Title: PI 36:6

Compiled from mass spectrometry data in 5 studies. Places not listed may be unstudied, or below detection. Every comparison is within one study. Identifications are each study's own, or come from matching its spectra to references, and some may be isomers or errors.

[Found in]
- leaf (Arabidopsis thaliana); 1 study
- root (Arabidopsis thaliana); 1 study
- head (Drosophila melanogaster); 1 study
- BT-549 cells (Homo sapiens); 1 study
- brain (Mus musculus); 1 study
- colon (Mus musculus); 1 study
- heart (Mus musculus); 1 study
- kidney (Mus musculus); 1 study
- liver (Mus musculus); 1 study
- lung (Mus musculus); 1 study
- spleen (Mus musculus); 1 study
- stomach (Mus musculus); 1 study
- testis (Mus musculus); 1 study
- white adipose tissue (Mus musculus); 1 study
- spinal cord (Mus musculus); 1 study

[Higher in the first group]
- human BT-549 breast cancer cells; eleostearic acid (25 µM, 8 h) vs vehicle, both with non-targeting siRNA: 59× (n=3)
- human BT-549 breast cancer cells; eleostearic acid (25 µM, 8 h) vs vehicle, both with ACSL1 siRNA: 44× (n=3)